LEF1 – Lymphoid enhancer-binding factor 1, Homo sapiens

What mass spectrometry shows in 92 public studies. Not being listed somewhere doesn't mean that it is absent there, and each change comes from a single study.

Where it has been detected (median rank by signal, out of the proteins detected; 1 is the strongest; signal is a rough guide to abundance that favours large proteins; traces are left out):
RS4;11 cells  rank 980 of 5800 (1 study)
SupT1 cells  rank 660 of 2300 (1 study)
MOLT-4 cells  rank 1100 of 5600 (2 studies, 780 to 1500)
T-ALL cells  rank 1200 of 4800 (2 studies, 740 to 1600)
Jurkat cells  rank 1300 of 5600 (17 studies, middle half 710 to 1500)
SEM cells  rank 1800 of 8100 (1 study)
naive T cells  rank 1600 of 5400 (1 study)
NALM-6 cells  rank 2100 of 8100 (1 study)
conventional CD4+ T cells  rank 1400 of 3000 (1 study)
CD3+ T cells  rank 1500 of 3100 (1 study)
CD4+ T cells  rank 2500 of 7700 (2 studies, 2100 to 2900)
embryoid bodies  rank 2500 of 7200 (1 study)
memory T cells  rank 2200 of 5500 (1 study)
regulatory T cells  rank 1700 of 3100 (1 study)
CD4+ CAR-T cells  rank 2300 of 5100 (1 study)
451Lu cells  rank 2300 of 4000 (1 study)
VCaP cells  rank 2900 of 6300 (2 studies, 2500 to 3300)
Ramos cells  rank 2400 of 4200 (1 study)
induced regulatory T cells  rank 2200 of 3500 (1 study)
T cells  rank 2500 of 4000 (1 study)
CD4+CCR6+ T cells  rank 2800 of 5000 (1 study)
Flp-In T-REx 293 cells  rank 3600 of 8300 (1 study)
SW480 cells  rank 3500 of 7400 (4 studies, 2600 to 5500)
CD8+ CAR-T cells  rank 3400 of 6400 (1 study)
melanoma cells  rank 3700 of 7400 (1 study)
Burkitt lymphoma tumor  rank 3000 of 4900 (1 study)
OPM-2 cells  rank 4500 of 8100 (1 study)
HEK293 cells  rank 4600 of 8500 (6 studies, 1900 to 4900)
skin tumor  rank 4000 of 6500 (1 study)
peripheral blood mononuclear cells  rank 4000 of 6300 (3 studies, 3400 to 4400)
SK-MEL-2 cells  rank 4200 of 6600 (1 study)
SUM159PT cells  rank 4100 of 6400 (1 study)
K562 cells  rank 4500 of 7700 (5 studies, 840 to 5700)
iPSC-derived midbrain progenitor cells  rank 4300 of 6700 (1 study)
DLD-1 cells  rank 4600 of 7800 (2 studies, 3700 to 5600)
MD55A3 cells  rank 4600 of 7700 (1 study)
KM12SM cells  rank 4400 of 6700 (1 study)
HMy2.C1R cells  rank 4800 of 7700 (1 study)
WM239A cells  rank 4600 of 7200 (1 study)
SK-MEL-28 cells  rank 5800 of 11000 (1 study)
HEK293T cells  rank 5400 of 9300 (2 studies, 5100 to 5600)
MM.1S cells  rank 4700 of 7000 (3 studies, 3600 to 5300)
SK-MEL-147 cells  rank 5100 of 8000 (1 study)
LP-1 cells  rank 5400 of 8100 (1 study)
iPSC-derived cardiomyocytes  rank 6300 of 11000 (1 study)

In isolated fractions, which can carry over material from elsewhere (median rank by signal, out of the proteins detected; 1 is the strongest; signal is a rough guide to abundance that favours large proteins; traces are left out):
REH cells, nucleus  rank 110 of 1400 (1 study)
HEK293 cells, nucleus  rank 280 of 1200 (1 study)
HEK293F cells, nucleus  rank 650 of 5100 (1 study)
BLaER1 cells, chromatin  rank 960 of 4800 (1 study)

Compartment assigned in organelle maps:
nucleus  HEK293 cells

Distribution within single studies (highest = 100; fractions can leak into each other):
haematopoietic and lymphoid cancer cell lines 100, skin cancer cell lines 40, biliary tract cancer cell lines 25, bone cancer cell lines 18, down to autonomic ganglia cancer cell lines 3
embryoid bodies 100, foreskin fibroblasts 11, induced pluripotent stem cells 6
RS4;11 cells 100, SET-2 cells 2, KG-1a cells 1
HPB-ALL cells 100, NALM-16 cells 79, MHH-CALL-2 cells 78, Jurkat cells 73, down to ALL-PO cells 12
Jurkat cells 100, HEK293T cells 9, SK-N-AS cells 8, CAL-33 cells 6
Jurkat cells 100, SK-MEL-2 cells 10, SK-MEL-147 cells 6, LPS141 cells 5, down to K562 cells 3
Jurkat cells 100, A549 cells 2, U2OS cells 1, MCF7 cells 1, down to LNCaP cells 1
fractions of neural stem cells: nucleus 100, whole 38, cytosol 13

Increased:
embryoid bodies vs iPSCs — embryoid bodies differentiated from human hi12 iPSCs vs human hi12 induced pluripotent stem cells — 12× (n=3)
MLN4924 vs DMSO in complete medium — human HEK293T cells — 1.7× (n=4)
activation for 6 h vs unstimulated — human Jurkat T cells — 1.5× (n=3)
squamous cell carcinoma vs adenocarcinoma — early-stage non-small cell lung cancer tumours — 1.6× (n=32)
large cell neuroendocrine carcinoma vs adenocarcinoma — early-stage non-small cell lung cancer tumours — 1.4× (n=10)

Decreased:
24 h after induction vs uninduced, both DMSO vehicle — chromatin fraction of human BLaER1 cells — 4× (n=3)
venetoclax-azacitidine resistant subline vs parental — human HL-60 acute myeloid leukemia cells — 3.7× (n=4)
RSL3 vs vehicle (DMSO) — human HT-1080 fibrosarcoma cells — 1.4× (n=3)
palbociclib (24 h) vs DMSO — human MM.1S multiple myeloma cells — 1.7× (n=2)
YKL-06-102 (24 h) vs DMSO — human MM.1S multiple myeloma cells — 1.7× (n=2)
E14 (1 µM, 18 h) vs DMSO — human MM.1S multiple myeloma cells — 1.8× (n=4)
ONECUT2 induction with doxycycline vs uninduced — human NCI-H510 small cell lung cancer cells with doxycycline-inducible ONECUT2 — 2.1× (n=4)
CTCF degradation by IAA (24 h) vs untreated — human SEM B-cell acute lymphoblastic leukemia cells carrying an auxin-inducible degron on CTCF — 1.5× (n=3)
CTCF degradation by IAA (48 h) vs untreated — human SEM B-cell acute lymphoblastic leukemia cells carrying an auxin-inducible degron on CTCF — 1.6× (n=3)
acidic pH 6.4 vs pH 7.4, both in hypoxia — human SW1222 colorectal cancer cells — quantified only in hypoxia pH 7.4 (n=3)
SW620 vs SW480 cells — human SW620 colorectal adenocarcinoma cells vs human SW480 colorectal adenocarcinoma cells — 3.5× (n=3)

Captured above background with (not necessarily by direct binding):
PU.1-BirA vs NLS-BirA — BirA fusion streptavidin pull-downs from human CTV-1 cells — 3.6× (n=3)
PU.1 ΔQ-BirA vs NLS-BirA — BirA fusion streptavidin pull-downs from human CTV-1 cells — 2.8× (n=3)
EYA4-APEX vs cytosolic APEX — APEX proximity-labelling streptavidin pull-downs from human HEK293 cells expressing mu-opioid receptor — 4.6× (n=3)
N-terminal BirA-PAX3-FOXO1 proximity labelling vs BirA alone — streptavidin pull-downs of biotinylated proteins from human HEK293T cells — quantified only in N-BirA PAX3-FOXO1 (n=4)
MAFG miniTurbo pull-down (DMSO) vs NLS-miniTurbo control — streptavidin pull-downs of biotinylated proteins from human HEK293T cells expressing miniTurbo fusions — quantified only in MAFG DMSO (n=2)
MYB ChIP vs IgG ChIP, both DMSO-treated — ChIP pull-downs of crosslinked chromatin from human Jurkat cells — 4.8× (n=4)
MYB ChIP vs IgG ChIP, both dTAG-treated — ChIP pull-downs of crosslinked chromatin from human Jurkat cells — 3.8× (n=4)

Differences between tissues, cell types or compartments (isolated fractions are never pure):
MAIT cells vs non-MAIT CD3+ T cells — FACS-sorted T cell populations from peripheral blood of healthy adult volunteers — quantified only in CD3 T cells (n=3)
nucleus vs cytosol, resting cells — Homo sapiens CD4+ T cells — 7.2× higher (n=3)
nuclear fraction vs cytoplasmic fraction — Homo sapiens HEK293F cells — quantified only in nucleus input (n=4)
nucleus vs whole cell input — human neural stem cells — 2.4× higher (n=4)
nucleus vs cytosol — human neural stem cells — 7.9× higher (n=4)

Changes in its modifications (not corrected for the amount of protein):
K86 acetylation (Q9UJU2): MS-275 (3 µM, 24 h) vs untreated — human HAP1 cells — 2.1× higher (n=3)
K86 acetylation (Q9UJU2): HDAC2 knockout with catalytically inactive HDAC2 vs wild type — human HAP1 cells — 3.1× higher (n=3)